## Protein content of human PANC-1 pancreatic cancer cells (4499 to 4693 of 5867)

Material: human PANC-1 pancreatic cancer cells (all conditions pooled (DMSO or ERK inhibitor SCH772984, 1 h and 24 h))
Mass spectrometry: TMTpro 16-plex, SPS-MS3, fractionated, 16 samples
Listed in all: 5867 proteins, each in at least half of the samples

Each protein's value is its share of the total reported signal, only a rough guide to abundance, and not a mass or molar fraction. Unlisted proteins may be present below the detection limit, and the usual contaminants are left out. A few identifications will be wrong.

rank	gene	accession	description	amount (ppm)
4499	TMED4	Q7Z7H5	Transmembrane emp24 domain-containing protein 4	11
4500	CBX8	Q9HC52	Chromobox protein homolog 8	11
4501	ZFP36L2	P47974	mRNA decay activator protein ZFP36L2	11
4502	SPIRE1	Q08AE8	Protein spire homolog 1	11
4503	PRKD2	Q9BZL6	Serine/threonine-protein kinase D2	11
4504	MRPL14	Q6P1L8	Large ribosomal subunit protein uL14m	11
4505	ARL2BP	Q9Y2Y0	ADP-ribosylation factor-like protein 2-binding protein	11
4506	DOLPP1	Q86YN1	Dolichyldiphosphatase 1	11
4507	HSPA13	P48723	Heat shock 70 kDa protein 13	11
4508	PAXBP1	Q9Y5B6	PAX3- and PAX7-binding protein 1	11
4509	GTSE1	Q9NYZ3	G2 and S phase-expressed protein 1	11
4510	CACNA1D	Q01668	Voltage-dependent L-type calcium channel subunit alpha-1D	11
4511	NR2F6	P10588	Nuclear receptor subfamily 2 group F member 6	11
4512	ACOT8	O14734	Acyl-coenzyme A thioesterase 8	11
4513	SH3BGRL2	Q9UJC5	SH3 domain-binding glutamic acid-rich-like protein 2	11
4514	IVNS1ABP	Q9Y6Y0	Influenza virus NS1A-binding protein	11
4515	C12orf57	Q99622	Protein C10	11
4516	FHIP2B	Q86V87	FHF complex subunit HOOK-interacting protein 2B	11
4517	COX17	Q14061	Cytochrome c oxidase copper chaperone	11
4518	THEM4	Q5T1C6	Acyl-coenzyme A thioesterase THEM4	11
4519	NCOA3	Q9Y6Q9	Nuclear receptor coactivator 3	11
4520	MALT1	Q9UDY8	Mucosa-associated lymphoid tissue lymphoma translocation protein 1	11
4521	COMMD7	Q86VX2	COMM domain-containing protein 7	11
4522	NSMAF	Q92636	Protein FAN	11
4523	NIPA1	Q7RTP0	Magnesium transporter NIPA1	11
4524	VPS54	Q9P1Q0	Vacuolar protein sorting-associated protein 54	11
4525	ASPHD1	Q5U4P2	Aspartate beta-hydroxylase domain-containing protein 1	11
4526	WDR7	Q9Y4E6	WD repeat-containing protein 7	11
4527	ZFAND2B	Q8WV99	AN1-type zinc finger protein 2B	11
4528	PKIG	Q9Y2B9	cAMP-dependent protein kinase inhibitor gamma	11
4529	DNA2	P51530	DNA replication ATP-dependent helicase/nuclease DNA2	11
4530	PHF21A	Q96BD5	PHD finger protein 21A	11
4531	FAM98C	Q17RN3	Protein FAM98C	11
4532	POLR1D	P0DPB6	DNA-directed RNA polymerases I and III subunit RPAC2	11
4533	TRAPPC2L	Q9UL33	Trafficking protein particle complex subunit 2-like protein	11
4534	RNF169	Q8NCN4	E3 ubiquitin-protein ligase RNF169	11
4535	PIMREG	Q9BSJ6	Protein PIMREG	11
4536	RAB8B	Q92930	Ras-related protein Rab-8B	11
4537	LMF1	Q96S06	Lipase maturation factor 1	11
4538	FITM2	Q8N6M3	Acyl-coenzyme A diphosphatase FITM2	11
4539	GUSB	P08236	Beta-glucuronidase	11
4540	RCOR3	Q9P2K3	REST corepressor 3	11
4541	SIN3B	O75182	Paired amphipathic helix protein Sin3b	11
4542	MTERF4	Q7Z6M4	Transcription termination factor 4, mitochondrial	11
4543	ZBTB11	O95625	Zinc finger and BTB domain-containing protein 11	11
4544	NOL12	Q9UGY1	Nucleolar protein 12	11
4545	GLCCI1	Q86VQ1	Glucocorticoid-induced transcript 1 protein	11
4546	EEIG1	Q5T9C2	Early estrogen-induced gene 1 protein	11
4547	SLC25A19	Q9HC21	Mitochondrial thiamine pyrophosphate carrier	11
4548	TEX2	Q8IWB9	Testis-expressed protein 2	11
4549	PIK3R2	O00459	Phosphatidylinositol 3-kinase regulatory subunit beta	11
4550	CLU	P10909	Clusterin	11
4551	TLK1	Q9UKI8	Serine/threonine-protein kinase tousled-like 1	11
4552	SUDS3	Q9H7L9	Sin3 histone deacetylase corepressor complex component SDS3	11
4553	THUMPD2	Q9BTF0	U6 snRNA (guanine-N(2))-methyltransferase THUMPD2	11
4554	FOXRED1	Q96CU9	FAD-dependent oxidoreductase domain-containing protein 1	11
4555	ARMCX3	Q9UH62	Armadillo repeat-containing X-linked protein 3	11
4556	MPC2	O95563	Mitochondrial pyruvate carrier 2	11
4557	ATF7IP	Q6VMQ6	Activating transcription factor 7-interacting protein 1	11
4558	SLC9A7	Q96T83	Sodium/hydrogen exchanger 7	10
4559	MCAT	Q8IVS2	Malonyl-CoA-acyl carrier protein transacylase, mitochondrial	10
4560	GSE1	Q14687	Genetic suppressor element 1	10
4561	ZNF655	Q8N720	Zinc finger protein 655	10
4562	SYNE1	Q8NF91	Nesprin-1	10
4563	CCDC9	Q9Y3X0	Coiled-coil domain-containing protein 9	10
4564	DCAF16	Q9NXF7	DDB1- and CUL4-associated factor 16	10
4565	MAFG	O15525	Transcription factor MafG	10
4566	ENG	P17813	Endoglin	10
4567	MAP4K3	Q8IVH8	Mitogen-activated protein kinase kinase kinase kinase 3	10
4568	MKRN2	Q9H000	E3 ubiquitin-protein ligase makorin-2	10
4569	TADA3	O75528	Transcriptional adapter 3	10
4570	TERF2	Q15554	Telomeric repeat-binding factor 2	10
4571	TMEM115	Q12893	Transmembrane protein 115	10
4572	FBXO11	Q86XK2	F-box only protein 11	10
4573	NR2F1	P10589	COUP transcription factor 1	10
4574	TMEM41A	Q96HV5	Transmembrane protein 41A	10
4575	TBC1D8	O95759	TBC1 domain family member 8	10
4576	TMEM120B	A0PK00	Transmembrane protein 120B	10
4577	YIF1B	Q5BJH7	Protein YIF1B	10
4578	HIRA	P54198	Protein HIRA	10
4579	S100A3	P33764	Protein S100-A3	10
4580	ZNF706	Q9Y5V0	Zinc finger protein 706	10
4581	TEFM	Q96QE5	Transcription elongation factor, mitochondrial	10
4582	FEM1A	Q9BSK4	Protein fem-1 homolog A	10
4583	MTG2	Q9H4K7	Mitochondrial ribosome-associated GTPase 2	10
4584	TTLL4	Q14679	Tubulin monoglutamylase TTLL4	10
4585	MOB2	Q70IA6	MOB kinase activator 2	10
4586	UBE2F	Q969M7	NEDD8-conjugating enzyme UBE2F	10
4587	ZCCHC7	Q8N3Z6	Zinc finger CCHC domain-containing protein 7	10
4588	TERF1	P54274	Telomeric repeat-binding factor 1	10
4589	POGK	Q9P215	Pogo transposable element with KRAB domain	10
4590	YPEL5	P62699	Protein yippee-like 5	10
4591	ADO	Q96SZ5	2-aminoethanethiol dioxygenase	10
4592	EYA3	Q99504	Protein phosphatase EYA3	10
4593	DCP2	Q8IU60	m7GpppN-mRNA hydrolase	10
4594	GFER	P55789	FAD-linked sulfhydryl oxidase ALR	10
4595	SLFN13	Q68D06	Schlafen family member 13	10
4596	FOXC2	Q99958	Forkhead box protein C2	10
4597	TYW3	Q6IPR3	tRNA wybutosine-synthesizing protein 3 homolog	10
4598	PINX1	Q96BK5	PIN2/TERF1-interacting telomerase inhibitor 1	10
4599	TCEA3	O75764	Transcription elongation factor A protein 3	10
4600	SFT2D2	O95562	Vesicle transport protein SFT2B	10
4601	RNF17	Q9BXT8	RING finger protein 17	10
4602	KCTD15	Q96SI1	BTB/POZ domain-containing protein KCTD15	10
4603	C15orf40	Q8WUR7	UPF0235 protein C15orf40	10
4604	SELENOS	Q9BQE4	Selenoprotein S	10
4605	AP4E1	Q9UPM8	AP-4 complex subunit epsilon-1	10
4606	TRABD	Q9H4I3	TraB domain-containing protein	10
4607	PEX1	O43933	Peroxisomal ATPase PEX1	10
4608	ECHDC3	Q96DC8	Enoyl-CoA hydratase domain-containing protein 3, mitochondrial	10
4609	RFT1	Q96AA3	Man(5)GlcNAc(2)-PP-dolichol translocation protein RFT1	10
4610	CDC6	Q99741	Cell division control protein 6 homolog	10
4611	PLEKHH2	Q8IVE3	Pleckstrin homology domain-containing family H member 2	10
4612	FBXO3	Q9UK99	F-box only protein 3	10
4613	FGGY	Q96C11	FGGY carbohydrate kinase domain-containing protein	10
4614	MB21D2	Q8IYB1	Nucleotidyltransferase MB21D2	10
4615	ARL6IP5	O75915	PRA1 family protein 3	10
4616	CEP76	Q8TAP6	Centrosomal protein of 76 kDa	10
4617	ZNF428	Q96B54	Zinc finger protein 428	10
4618	ZNF768	Q9H5H4	Zinc finger protein 768	10
4619	MT-ND4	P03905	NADH-ubiquinone oxidoreductase chain 4	10
4620	MED10	Q9BTT4	Mediator of RNA polymerase II transcription subunit 10	10
4621	AMD1	P17707	S-adenosylmethionine decarboxylase proenzyme	10
4622	TACO1	Q9BSH4	Translational activator of cytochrome c oxidase 1	10
4623	NDUFB1	O75438	NADH dehydrogenase [ubiquinone] 1 beta subcomplex subunit 1	9.9
4624	HOMER1	Q86YM7	Homer protein homolog 1	9.9
4625	STX17	P56962	Syntaxin-17	9.9
4626	TAMM41	Q96BW9	Phosphatidate cytidylyltransferase, mitochondrial	9.9
4627	NT5DC2	Q9H857	5'-nucleotidase domain-containing protein 2	9.9
4628	POT1	Q9NUX5	Protection of telomeres protein 1	9.9
4629	IFT140	Q96RY7	Intraflagellar transport protein 140 homolog	9.9
4630	KAT7	O95251	Histone acetyltransferase KAT7	9.9
4631	CARMIL2	Q6F5E8	Capping protein, Arp2/3 and myosin-I linker protein 2	9.9
4632	MED18	Q9BUE0	Mediator of RNA polymerase II transcription subunit 18	9.9
4633	NXT1	Q9UKK6	NTF2-related export protein 1	9.9
4634	KDM3A	Q9Y4C1	Lysine-specific demethylase 3A	9.9
4635	AFF3	P51826	AF4/FMR2 family member 3	9.9
4636	ZEB1	P37275	Zinc finger E-box-binding homeobox 1	9.9
4637	WDR76	Q9H967	WD repeat-containing protein 76	9.8
4638	BIN3	Q9NQY0	Bridging integrator 3	9.8
4639	STARD7	Q9NQZ5	StAR-related lipid transfer protein 7, mitochondrial	9.8
4640	RALBP1	Q15311	RalA-binding protein 1	9.8
4641	CHURC1	Q8WUH1	Protein Churchill	9.8
4642	JCAD	Q9P266	Junctional cadherin 5-associated protein	9.8
4643	ZFYVE21	Q9BQ24	Zinc finger FYVE domain-containing protein 21	9.8
4644	HERC1	Q15751	Probable E3 ubiquitin-protein ligase HERC1	9.8
4645	HYI	Q5T013	Putative hydroxypyruvate isomerase	9.8
4646	TMEM126B	Q8IUX1	Complex I assembly factor TMEM126B, mitochondrial	9.8
4647	AGO3	Q9H9G7	Protein argonaute-3	9.8
4648	ERCC1	P07992	DNA excision repair protein ERCC-1	9.8
4649	CACNA2D1	P54289	Voltage-dependent calcium channel subunit alpha-2/delta-1	9.7
4650	MADD	Q8WXG6	MAP kinase-activating death domain protein	9.7
4651	DDB2	Q92466	DNA damage-binding protein 2	9.7
4652	ISCA1	Q9BUE6	Iron-sulfur cluster assembly 1 homolog, mitochondrial	9.7
4653	GLCE	O94923	D-glucuronyl C5-epimerase	9.7
4654	TAF1	P21675	Transcription initiation factor TFIID subunit 1	9.7
4655	BUD23	O43709	18S rRNA (guanine-N(7))-methyltransferase	9.6
4656	ARFRP1	Q13795	ADP-ribosylation factor-related protein 1	9.6
4657	TIMM17A	Q99595	Mitochondrial import inner membrane translocase subunit Tim17-A	9.6
4658	DENND5B	Q6ZUT9	DENN domain-containing protein 5B	9.6
4659	EXOSC5	Q9NQT4	Exosome complex component RRP46	9.6
4660	IL13RA1	P78552	Interleukin-13 receptor subunit alpha-1	9.6
4661	CPEB4	Q17RY0	Cytoplasmic polyadenylation element-binding protein 4	9.6
4662	STK38L	Q9Y2H1	Serine/threonine-protein kinase 38-like	9.6
4663	PLEKHM2	Q8IWE5	Pleckstrin homology domain-containing family M member 2	9.6
4664	TSSC4	Q9Y5U2	U5 small nuclear ribonucleoprotein TSSC4	9.6
4665	GRAMD1A	Q96CP6	Protein Aster-A	9.5
4666	ZNF444	Q8N0Y2	Zinc finger protein 444	9.5
4667	MOSPD1	Q9UJG1	Motile sperm domain-containing protein 1	9.5
4668	NTAN1	Q96AB6	Protein N-terminal asparagine amidohydrolase	9.5
4669	TMEM104	Q8NE00	Transmembrane protein 104	9.5
4670	TMEM131	Q92545	Transmembrane protein 131	9.5
4671	FAM133B/FAM133A	Q5BKY9	Protein FAM133B	9.5
4672	TM7SF2	O76062	Delta(14)-sterol reductase TM7SF2	9.4
4673	ENPP4	Q9Y6X5	Bis(5'-adenosyl)-triphosphatase ENPP4	9.4
4674	DCAF6	Q58WW2	DDB1- and CUL4-associated factor 6	9.4
4675	C1orf50	Q9BV19	Uncharacterized protein C1orf50	9.4
4676	CNNM4	Q6P4Q7	Metal transporter CNNM4	9.4
4677	NSMCE2	Q96MF7	E3 SUMO-protein ligase NSE2	9.4
4678	RDH10	Q8IZV5	Retinol dehydrogenase 10	9.3
4679	BLTP3A	Q6BDS2	Bridge-like lipid transfer protein family member 3A	9.3
4680	TAF2	Q6P1X5	Transcription initiation factor TFIID subunit 2	9.3
4681	MLLT11	Q13015	Protein AF1q	9.3
4682	SNX14	Q9Y5W7	Sorting nexin-14	9.3
4683	IQSEC1	Q6DN90	IQ motif and SEC7 domain-containing protein 1	9.2
4684	RASA2	Q15283	Ras GTPase-activating protein 2	9.2
4685	SETMAR	Q53H47	Histone-lysine N-methyltransferase SETMAR	9.2
4686	NFATC1	O95644	Nuclear factor of activated T-cells, cytoplasmic 1	9.2
4687	GCA	P28676	Grancalcin	9.2
4688	ADAMTS20	P59510	A disintegrin and metalloproteinase with thrombospondin motifs 20	9.2
4689	RNF2	Q99496	E3 ubiquitin-protein ligase RING2	9.2
4690	CHN1	P15882	N-chimaerin	9.2
4691	RBFOX2/RBFOX1/RBFOX3	O43251	RNA binding protein fox-1 homolog 2	9.2
4692	PIGO	Q8TEQ8	GPI ethanolamine phosphate transferase 3, catalytic subunit	9.2
4693	INO80	Q9ULG1	Chromatin-remodeling ATPase INO80	9.2